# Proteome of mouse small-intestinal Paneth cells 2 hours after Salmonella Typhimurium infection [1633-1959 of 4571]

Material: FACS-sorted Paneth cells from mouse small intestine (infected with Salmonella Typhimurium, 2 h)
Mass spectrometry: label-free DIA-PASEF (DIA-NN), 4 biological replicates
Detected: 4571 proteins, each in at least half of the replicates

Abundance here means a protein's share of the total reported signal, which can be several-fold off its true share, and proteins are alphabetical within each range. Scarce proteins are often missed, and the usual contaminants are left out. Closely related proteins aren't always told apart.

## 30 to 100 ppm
Abhd11 – sn-1-specific diacylglycerol lipase ABHD11
Abi1 – Abl interactor 1
Acad8 – Isobutyryl-CoA dehydrogenase, mitochondrial
Acad9 – Complex I assembly factor ACAD9, mitochondrial
Acbd5 – Acyl-CoA-binding domain-containing protein 5
Acss2 – Acetyl-coenzyme A synthetase, cytoplasmic
Adi1 – Acireductone dioxygenase
Afdn – Afadin
Akr1b7 – Aldo-keto reductase family 1 member B7
Akr1b8 – Aldose reductase-related protein 2
Alb – Albumin
Aldh16a1 – Aldehyde dehydrogenase family 16 member A1
Aldh5a1 – Succinate-semialdehyde dehydrogenase, mitochondrial
Alox5ap – Arachidonate 5-lipoxygenase-activating protein
Ankmy2 – Ankyrin repeat and MYND domain-containing protein 2
Ano10 – Anoctamin-10
Ap2s1 – AP-2 complex subunit sigma
Ap3m1 – AP-3 complex subunit mu-1
Appl2 – DCC-interacting protein 13-beta
Aprt – Adenine phosphoribosyltransferase
As3mt – Arsenite methyltransferase
Atad3a – ATPase family AAA domain-containing protein 3A
Atf1 – Cyclic AMP-dependent transcription factor ATF-1
Atf7ip – Activating transcription factor 7-interacting protein 1
Atg7 – Ubiquitin-like modifier-activating enzyme ATG7
Atp8b1 – Phospholipid-transporting ATPase IC
Bag1 – BAG family molecular chaperone regulator 1
Baiap2l1 – BAR/IMD domain-containing adapter protein 2-like 1
Baz2a – Bromodomain adjacent to zinc finger domain protein 2A
Bcas2 – Pre-mRNA-splicing factor SPF27
Bcl2l13 – Bcl-2-like protein 13
Bet1l – BET1-like protein
Bles03 – UPF0696 protein C11orf68 homolog
Bola1 – BolA-like protein 1
Bphl – Serine hydrolase BPHL
Bsdc1 – BSD domain-containing protein 1
Bzw2 – eIF5-mimic protein 1
Cant1 – Soluble calcium-activated nucleotidase 1
Casp3 – Caspase-3
Casp7 – Caspase-7
Casp8 – Caspase-8
Ccdc6 – Coiled-coil domain-containing protein 6
Ccl9 – C-C motif chemokine 9
Cdc5l – Cell division cycle 5-like protein
Cdk1 – Cyclin-dependent kinase 1
Cdk9 – Cyclin-dependent kinase 9
Chlsn – Cholesin
Chmp2a – Charged multivesicular body protein 2a
Ciao1 – Probable cytosolic iron-sulfur protein assembly protein CIAO1
Clip1 – CAP-Gly domain-containing linker protein 1
Cnp – 2',3'-cyclic-nucleotide 3'-phosphodiesterase
Cnpy3 – Protein canopy homolog 3
Cops3 – COP9 signalosome complex subunit 3
Cops5 – COP9 signalosome complex subunit 5
Cpox – Oxygen-dependent coproporphyrinogen-III oxidase, mitochondrial
Cpped1 – Serine/threonine-protein phosphatase CPPED1
Csad – Cysteine sulfinic acid decarboxylase
Cst3 – Cystatin-C
Cth – Cystathionine gamma-lyase
Ctnnbl1 – Beta-catenin-like protein 1
Ctps1 – CTP synthase 1
Cwc15 – Spliceosome-associated protein CWC15 homolog
Cyb5b – Cytochrome b5 type B
Cyp51a1 – Lanosterol 14-alpha demethylase
Dcps – m7GpppX diphosphatase
Dctn3 – Dynactin subunit 3
Dcun1d1 – DCN1-like protein 1
Dhx36 – ATP-dependent DNA/RNA helicase DHX36
Dkc1 – H/ACA ribonucleoprotein complex subunit DKC1
Dnajc7 – DnaJ homolog subfamily C member 7
Dpp7 – Dipeptidyl peptidase 2
Dpy30 – Protein dpy-30 homolog
Dr1 – Protein Dr1
Dus3l – tRNA-dihydrouridine(47) synthase [NAD(P)(+)]-like
Eea1 – Early endosome antigen 1
Efl1 – Elongation factor-like GTPase 1
Ei24 – Etoposide-induced protein 2.4
Eif2b2 – Translation initiation factor eIF2B subunit beta
Emc1 – ER membrane protein complex subunit 1
Emc4 – ER membrane protein complex subunit 4
Emc7 – Endoplasmic reticulum membrane protein complex subunit 7
Emc8 – ER membrane protein complex subunit 8
Eml2 – Echinoderm microtubule-associated protein-like 2
Engase – Cytosolic endo-beta-N-acetylglucosaminidase
Eny2 – Transcription and mRNA export factor ENY2
Epb41 – Protein 4.1
Epb41l2 – Band 4.1-like protein 2
Eps8l2 – Epidermal growth factor receptor kinase substrate 8-like protein 2
Erlec1 – Endoplasmic reticulum lectin 1
Ero1b – ERO1-like protein beta
Esrp1 – Epithelial splicing regulatory protein 1
Exosc1 – Exosome complex component CSL4
F11r – Junctional adhesion molecule A
Faf1 – FAS-associated factor 1
Fam162a – Protein FAM162A
Fam20b – Glycosaminoglycan xylosylkinase
Fam98a – Protein FAM98A
Fam98b – Protein FAM98B
Fcho2 – F-BAR domain only protein 2
Fen1 – Flap endonuclease 1
Fermt1 – Fermitin family homolog 1
Fkbp15 – FK506-binding protein 15
Fth1 – Ferritin heavy chain
Ftl1 – Ferritin light chain 1
Fuca1 – Tissue alpha-L-fucosidase
Fut8 – Alpha-(1,6)-fucosyltransferase
Gak – Cyclin-G-associated kinase
Gcat – 2-amino-3-ketobutyrate coenzyme A ligase, mitochondrial
Gcdh – Glutaryl-CoA dehydrogenase, mitochondrial
Gdpgp1 – GDP-D-glucose phosphorylase 1
Gigyf2 – GRB10-interacting GYF protein 2
Glg1 – Golgi apparatus protein 1
Gna11 – Guanine nucleotide-binding protein subunit alpha-11
Golt1b – Vesicle transport protein GOT1B
Gopc – Golgi-associated PDZ and coiled-coil motif-containing protein
Gpx4 – Phospholipid hydroperoxide glutathione peroxidase GPX4
Grb2 – Growth factor receptor-bound protein 2
Gsta4 – Glutathione S-transferase A4
H2-K1 – H-2 class I histocompatibility antigen, K-B alpha chain
Habp2 – Factor VII-activating protease
Hagh – Hydroxyacylglutathione hydrolase, mitochondrial
Hbs1l – HBS1-like protein
Hcfc1 – Host cell factor 1
Helz2 – 3'-5' exoribonuclease HELZ2
Hexb – Beta-hexosaminidase subunit beta
Hip1r – Huntingtin-interacting protein 1-related protein
Hk2 – Hexokinase-2
Igf2bp2 – Insulin-like growth factor 2 mRNA-binding protein 2
Ilf2 – Interleukin enhancer-binding factor 2
Ilk – Scaffold protein ILK
Iqgap2 – Ras GTPase-activating-like protein IQGAP2
Isoc1 – Isochorismatase domain-containing protein 1
Isyna1 – Inositol-3-phosphate synthase 1
Itga2 – Integrin alpha-2
Klc4 – Kinesin light chain 4
Kras – GTPase KRas
Krt20 – Keratin, type I cytoskeletal 20
Lactb2 – Endoribonuclease LACTB2
Lad1 – Ladinin-1
Lancl1 – Glutathione S-transferase LANCL1
Lclat1 – Lysocardiolipin acyltransferase 1
Leo1 – RNA polymerase-associated protein LEO1
Lgals3bp – Galectin-3-binding protein
Llgl2 – LLGL scribble cell polarity complex component 2
Lnpk – Endoplasmic reticulum junction formation protein lunapark
Lonp1 – Lon protease homolog, mitochondrial
Lpcat3 – Lysophospholipid acyltransferase 5
Lrpprc – Leucine-rich PPR motif-containing protein, mitochondrial
Lrrc8d – Volume-regulated anion channel subunit LRRC8D
Lsm12 – Protein LSM12
Lsm14a – Protein LSM14 homolog A
Lsm4 – U6 snRNA-associated Sm-like protein LSm4
Lsm6 – U6 snRNA-associated Sm-like protein LSm6
Lyn – Tyrosine-protein kinase Lyn
Lyplal1 – Lysophospholipase-like protein 1
Maea – E3 ubiquitin-protein transferase MAEA
Man1a2 – Mannosyl-oligosaccharide 1,2-alpha-mannosidase IB
Mavs – Mitochondrial antiviral-signaling protein
Mcmbp – Mini-chromosome maintenance complex-binding protein
Mecp2 – Methyl-CpG-binding protein 2
Mgst1 – Microsomal glutathione S-transferase 1
Mindy1 – Ubiquitin carboxyl-terminal hydrolase MINDY-1
Misp – Mitotic interactor and substrate of PLK1
Mob1b/Mob1a – MOB kinase activator 1B
Mospd1 – Motile sperm domain-containing protein 1
Mrpl41 – Large ribosomal subunit protein mL41
Myo5b – Unconventional myosin-Vb
Naa35 – N-alpha-acetyltransferase 35, NatC auxiliary subunit
Nae1 – NEDD8-activating enzyme E1 regulatory subunit
Nagk – N-acetyl-D-glucosamine kinase
Napg – Gamma-soluble NSF attachment protein
Naxe – NAD(P)H-hydrate epimerase
Nceh1 – Neutral cholesterol ester hydrolase 1
Nckap1 – Nck-associated protein 1
Ndufa5 – NADH dehydrogenase [ubiquinone] 1 alpha subcomplex subunit 5
Ndufb10 – NADH dehydrogenase [ubiquinone] 1 beta subcomplex subunit 10
Ndufb3 – NADH dehydrogenase [ubiquinone] 1 beta subcomplex subunit 3
Ndufs6 – NADH dehydrogenase [ubiquinone] iron-sulfur protein 6, mitochondrial
Ndufv2 – NADH dehydrogenase [ubiquinone] flavoprotein 2, mitochondrial
Nhlrc2 – NHL repeat-containing protein 2
Nipsnap1 – Protein NipSnap homolog 1
Nit1 – Deaminated glutathione amidase
Nop16 – Nucleolar protein 16
Nt5c3b – 7-methylguanosine phosphate-specific 5'-nucleotidase
Nub1 – NEDD8 ultimate buster 1
Nudt2 – Bis(5'-nucleosyl)-tetraphosphatase [asymmetrical]
Nufip2 – FMR1-interacting protein NUFIP2
Nup155 – Nuclear pore complex protein Nup155
Nup93 – Nuclear pore complex protein Nup93
Nxf1 – Nuclear RNA export factor 1
Ogfr – Opioid growth factor receptor
Ormdl1 – ORM1-like protein 1
Ostf1 – Osteoclast-stimulating factor 1
Pabpn1 – Polyadenylate-binding protein 2
Pdcd6 – Programmed cell death protein 6
Pecr – Peroxisomal trans-2-enoyl-CoA reductase
Pfdn6 – Prefoldin subunit 6
Plaa – Phospholipase A-2-activating protein
Pld1 – Phospholipase D1
Pld3 – 5'-3' exonuclease PLD3
Plin3 – Perilipin-3
Plrg1 – Pleiotropic regulator 1
Pmpcb – Mitochondrial-processing peptidase subunit beta
Pnn – Pinin
Polr2a – DNA-directed RNA polymerase II subunit RPB1
Polr2e – DNA-directed RNA polymerases I, II, and III subunit RPABC1
Ppa2 – Inorganic pyrophosphatase 2, mitochondrial
Ppil1 – Peptidyl-prolyl cis-trans isomerase-like 1
Ppm1g – Protein phosphatase 1G
Ppp1r11 – E3 ubiquitin-protein ligase PPP1R11
Ppp1r2 – Protein phosphatase inhibitor 2
Ppp2ca – Serine/threonine-protein phosphatase 2A catalytic subunit alpha isoform
Ppp6r1 – Serine/threonine-protein phosphatase 6 regulatory subunit 1
Ppt1 – Palmitoyl-protein thioesterase 1
Pqbp1 – Polyglutamine-binding protein 1
Praf2 – PRA1 family protein 2
Prkar1a – cAMP-dependent protein kinase type I-alpha regulatory subunit
Prpf31 – U4/U6 small nuclear ribonucleoprotein Prp31
Prps1 – Ribose-phosphate pyrophosphokinase 1
Prps2 – Ribose-phosphate pyrophosphokinase 2
Prrc2c – Protein PRRC2C
Psmb10 – Proteasome subunit beta type-10
Psmd5 – 26S proteasome non-ATPase regulatory subunit 5
Psmf1 – Proteasome inhibitor PI31 subunit
Ptpn11 – Tyrosine-protein phosphatase non-receptor type 11
Ptpn6 – Tyrosine-protein phosphatase non-receptor type 6
Q91WE4 – UPF0729 protein C18orf32 homolog
Rab33b – Ras-related protein Rab-33B
Rab4b – Ras-related protein Rab-4B
Rab5b – Ras-related protein Rab-5B
Rabggtb – Geranylgeranyl transferase type-2 subunit beta
Rad50 – DNA repair protein RAD50
Rala – Ras-related protein Ral-A
Reep6 – Receptor expression-enhancing protein 6
Rfk – Riboflavin kinase
Rhob – Rho-related GTP-binding protein RhoB
Rigi – Antiviral innate immune response receptor RIG-I
Sbds – Ribosome maturation protein SBDS
Scamp3 – Secretory carrier-associated membrane protein 3
Sccpdh – Saccharopine dehydrogenase-like oxidoreductase
Scrib – Protein scribble homolog
Sdf4 – 45 kDa calcium-binding protein
Sdsl – Serine dehydratase-like
Seh1l – Nucleoporin SEH1
Selenok – Selenoprotein K
Septin11 – Septin-11
Septin2 – Septin-2
Serf2 – Small EDRK-rich factor 2
Sf3a2 – Splicing factor 3A subunit 2
Skic2 – Superkiller complex protein 2
Slc16a1 – Monocarboxylate transporter 1
Slc1a5 – Neutral amino acid transporter B(0)
Slc25a24 – Mitochondrial adenyl nucleotide antiporter SLC25A24
Slc7a1 – High affinity cationic amino acid transporter 1
Slc9a1 – Sodium/hydrogen exchanger 1
Smarca4 – SWI/SNF-related matrix-associated actin-dependent regulator of chromatin subfamily A member 4
Smc1a – Structural maintenance of chromosomes protein 1A
Smu1 – WD40 repeat-containing protein SMU1
Snap23 – Synaptosomal-associated protein 23
Snrnp40 – U5 small nuclear ribonucleoprotein 40 kDa protein
Snrpb/Snrpn – Small nuclear ribonucleoprotein-associated protein B
Snrpg – Small nuclear ribonucleoprotein G
Snx12 – Sorting nexin-12
Snx9 – Sorting nexin-9
Soat1 – Sterol O-acyltransferase 1
Spint2 – Kunitz-type protease inhibitor 2
Sqstm1 – Sequestosome-1
Src – Proto-oncogene tyrosine-protein kinase Src
Srsf10 – Serine/arginine-rich splicing factor 10
Srsf4 – Serine/arginine-rich splicing factor 4
Ssh3 – Protein phosphatase Slingshot homolog 3
Sting1 – Stimulator of interferon genes protein
Stk3 – Serine/threonine-protein kinase 3
Stk38l – Serine/threonine-protein kinase 38-like
Stxbp2 – Syntaxin-binding protein 2
Supt5h – Transcription elongation factor SPT5
Supt6h – Transcription elongation factor SPT6
Syap1 – Synapse-associated protein 1
Synj2bp – Synaptojanin-2-binding protein
Sytl1 – Synaptotagmin-like protein 1
Taok3 – Serine/threonine-protein kinase TAO3
Tax1bp3 – Tax1-binding protein 3
Tbc1d15 – TBC1 domain family member 15
Tbc1d9b – TBC1 domain family member 9B
Tbcb – Tubulin-folding cofactor B
Tbcc – Tubulin-specific chaperone C
Tbcd – Tubulin-specific chaperone D
Tbk1 – Serine/threonine-protein kinase TBK1
Tcerg1 – Transcription elongation regulator 1
Tcof1 – Treacle protein
Tdrd7 – Tudor domain-containing protein 7
Tfam – Transcription factor A, mitochondrial
Thbs1 – Thrombospondin-1
Thop1 – Thimet oligopeptidase
Thumpd3 – tRNA (guanine(6)-N(2))-methyltransferase THUMP3
Timm10 – Mitochondrial import inner membrane translocase subunit Tim10
Timm9 – Mitochondrial import inner membrane translocase subunit Tim9
Tiprl – TIP41-like protein
Tln1 – Talin-1
Tmem165 – Putative divalent cation/proton antiporter TMEM165
Tmem41b – Transmembrane protein 41B
Tnks1bp1 – 182 kDa tankyrase-1-binding protein
Tomm20 – Mitochondrial import receptor subunit TOM20 homolog
Trappc3 – Trafficking protein particle complex subunit 3
Trmt112 – Multifunctional methyltransferase subunit TRM112-like protein
Tsg101 – Tumor susceptibility gene 101 protein
Tsr1 – Pre-rRNA-processing protein TSR1 homolog
Ttll12 – Tubulin--tyrosine ligase-like protein 12
U2surp – U2 snRNP-associated SURP motif-containing protein
Uba6 – Ubiquitin-like modifier-activating enzyme 6
Ubqln4 – Ubiquilin-4
Ubtf – Nucleolar transcription factor 1
Ubxn4 – UBX domain-containing protein 4
Ufd1 – Ubiquitin recognition factor in ER-associated degradation protein 1
Ugt2a3 – UDP-glucuronosyltransferase 2A3
Usp7 – Ubiquitin carboxyl-terminal hydrolase 7
Vbp1 – Prefoldin subunit 3
Vps13c – Intermembrane lipid transfer protein VPS13C
Vps26b – Vacuolar protein sorting-associated protein 26B
Vps36 – Vacuolar protein-sorting-associated protein 36
Xpo1 – Exportin-1
Yipf3 – Protein YIPF3
Zc3h15 – Zinc finger CCCH domain-containing protein 15
Zc3h18 – Zinc finger CCCH domain-containing protein 18
Zdhhc13 – Palmitoyltransferase ZDHHC13
Znf622 – Cytoplasmic 60S subunit biogenesis factor ZNF622
Zw10 – Centromere/kinetochore protein zw10 homolog